**Mus musculus Centrosomal P4.1-associated protein (Cpap) [Q569L8]**

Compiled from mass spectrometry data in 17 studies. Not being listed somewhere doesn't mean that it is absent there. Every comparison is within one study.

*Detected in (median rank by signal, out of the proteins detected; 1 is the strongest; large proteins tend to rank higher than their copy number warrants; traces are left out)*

MII oocytes — #2100 of 5200 (2 studies, 2100 to 2200)
late 1-cell embryo — #2200 of 5200 (2 studies, 2100 to 2400)
naive CD4+ T cells — #1900 of 3100 (1 study)
cortical GFP-negative cells — #2200 of 3900 (2 studies, 1700 to 2600)
late 2-cell embryo — #2600 of 5200 (2 studies, 2400 to 2800)
spermatocytes — #4200 of 7000 (1 study)
CD4+ T cells — #4400 of 7100 (1 study)
mini-oocytes — #4100 of 6000 (1 study)
MH22a cells — #4300 of 6300 (1 study)
spermatogonia — #4600 of 7300 (1 study)
round spermatids — #4600 of 7000 (1 study)
blood progenitor cells — #5200 of 8300 (1 study)
Th2 cells — #5000 of 7200 (1 study)
spinal cord stem cell cultures — #5200 of 7700 (1 study)

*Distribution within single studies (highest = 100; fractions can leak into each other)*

MII oocytes 100, late 1-cell embryo 89, late 2-cell embryo 65, 4-cell embryo 46, down to blastocyst 10

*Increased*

early pachytene vs zygotene spermatocytes, in sorted male germ cells from mouse testis: 1.8-fold (n=3)

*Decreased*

Compound 27 Elovl1 inhibitor (7 days) vs vehicle, in membrane fraction of bone marrow cells from INR leukemic mice co-cultured with bone marrow endothelial cells: 2-fold (n=3)
DSS colitis day 80 vs healthy, in decellularized extracellular matrix of colon from mice: 3.4-fold (n=5)
round spermatids vs late diplotene spermatocytes, in sorted male germ cells from mouse testis: 2.2-fold (n=3)
zygotene vs leptotene spermatocytes, in sorted male germ cells from mouse testis: 2.1-fold (n=3)

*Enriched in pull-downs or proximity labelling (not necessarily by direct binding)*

TUBA4A pull-down vs GFP alone, in affinity pull-downs from cultured mouse cells: quantified only in TUBA4A bait (n=8)

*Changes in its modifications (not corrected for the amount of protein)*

S748 phosphorylation (Q569L8): TNF vs untreated, both unstimulated, in mouse 3T3-L1 adipocytes differentiated in culture: 4-fold higher (n=4)
S748 phosphorylation (Q569L8): Ybx1 shRNA knockdown vs non-targeting shRNA, in mouse Ba/F3 pro-B cells expressing JAK2 V617F: 2-fold lower (n=4)